5570050 – Eukaryotic translation initiation factor 5, Aedes aegypti [Q17PW1]

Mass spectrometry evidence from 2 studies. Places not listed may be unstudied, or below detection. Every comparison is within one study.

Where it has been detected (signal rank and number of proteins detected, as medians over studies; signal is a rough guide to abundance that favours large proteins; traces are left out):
- midgut [#500 of 2900 (1 study)]
- testis (Aedes aegypti with Wolbachia pipientis) [#610 of 2400 (1 study)]
- embryo (Aedes aegypti with Wolbachia pipientis) [#430 of 1000 (1 study)]